Title: Polr2a (DNA-directed RNA polymerase subunit), Rattus norvegicus

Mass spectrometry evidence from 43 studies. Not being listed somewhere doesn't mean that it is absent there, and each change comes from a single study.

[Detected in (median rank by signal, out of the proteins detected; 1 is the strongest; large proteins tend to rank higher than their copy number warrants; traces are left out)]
- R28 cells | no. 220 of 4200 (1 study)
- heart primordium | no. 600 of 7200 (1 study)
- thymus | no. 580 of 3800 (1 study)
- primitive heart tube | no. 870 of 7100 (1 study)
- INS-1 cells | no. 760 of 5000 (1 study)
- neurointermediate lobe of pituitary | no. 1100 of 7400 (2 studies, 640 to 1600)
- prostate | no. 1100 of 3900 (1 study)
- cardiomyocytes | no. 1500 of 5500 (1 study)
- biotube graft | no. 890 of 1600 (1 study)
- ovary | no. 1100 of 2400 (1 study)
- NR8383 cells | no. 1800 of 6000 (1 study)
- liver | no. 1500 of 3700 (3 studies, 700 to 3700)
- astrocytes | no. 1500 of 3700 (1 study)
- trigeminal ganglion | no. 1800 of 4800 (1 study)
- INS-1E cells | no. 2100 of 6300 (2 studies, 1700 to 2400)
- bone marrow mesenchymal stromal cells | no. 2200 of 7300 (1 study)
- testis | no. 2000 of 5600 (1 study)
- PC12 cells | no. 1800 of 3700 (2 studies, 1800 to 1900)
- lung | no. 2700 of 7600 (2 studies, 2000 to 3400)
- cultured neuronal cells | no. 2500 of 6300 (1 study)
- glomerulus | no. 2500 of 6200 (1 study)
- cortical neurons | no. 2200 of 4700 (1 study)
- kidney | no. 3000 of 7300 (3 studies, 2700 to 3200)
- frontal cortex | no. 2900 of 6700 (1 study)
- spermatids | no. 2400 of 4200 (1 study)
- cerebral cortex | no. 2300 of 3900 (1 study)
- left atrium | no. 2800 of 5600 (1 study)
- spermatocytes | no. 2700 of 4300 (1 study)
- heart | no. 3200 of 6400 (3 studies, 1900 to 3800)
- cerebellum molecular layer | no. 2900 of 5100 (1 study)
- Sertoli cells | no. 2700 of 4400 (1 study)
- right atrium | no. 3100 of 5700 (1 study)
- kidney tubules | no. 3300 of 5900 (1 study)
- atrial cardiomyocytes | no. 2800 of 4400 (1 study)
- left ventricle | no. 3200 of 5400 (1 study)
- medial prefrontal cortex | no. 3000 of 4500 (1 study)
- hippocampus | no. 3700 of 6800 (4 studies, 3100 to 3900)
- right ventricle | no. 3300 of 5300 (1 study)

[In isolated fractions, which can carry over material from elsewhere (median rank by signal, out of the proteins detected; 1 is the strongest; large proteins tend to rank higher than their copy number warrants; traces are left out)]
- INS-1E cells, nucleus | no. 1700 of 9300 (1 study)
- INS-1E cells, membranes | no. 1900 of 9300 (1 study)
- L6 myoblasts, membranes | no. 1800 of 6200 (1 study)

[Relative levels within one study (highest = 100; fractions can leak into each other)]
- testis 100, lung 88, kidney 59, skeletal muscle 45
- fractions of INS-1E cells: nucleus 100, membranes 65, cytoplasm 52, whole 50

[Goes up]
- doxorubicin vs saline [hearts of young Sprague-Dawley rats, males and females pooled]: 7.9-fold (n=6)

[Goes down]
- angiotumoroid (tumor cells plus microvascular fragments) vs microvascular fragment spheroid [angiotumoroids of primary rat breast tumor cells co-cultured with adipose-derived microvascular fragments in low-attachment culture vs spheroids of rat adipose-derived microvascular fragments grown in low-attachment culture]: 1.7-fold (n=4)
- 3 days of differentiation vs undifferentiated myoblasts [membrane-enriched fraction of rat L6 myoblast cell line differentiated into myotubes]: 1.3-fold (n=3)
- 7-day myotubes vs undifferentiated myoblasts [membrane-enriched fraction of rat L6 myoblast cell line differentiated into myotubes]: 1.4-fold (n=3)

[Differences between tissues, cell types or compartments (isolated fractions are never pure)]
- nucleus vs total lysate [Rattus norvegicus INS-1E cells]: 1.9-fold higher (n=3)
- testis vs kidney [Rattus norvegicus]: 1.7-fold higher (n=4)

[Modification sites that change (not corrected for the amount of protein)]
- S1864 phosphorylation (D4A5A6): hyperosmotic stress vs untreated [differentiated rat L6 myotubes]: 2.8-fold lower (n=3)
- S1868 phosphorylation (D4A5A6): hyperosmotic stress vs untreated [differentiated rat L6 myotubes]: 2.8-fold lower (n=3)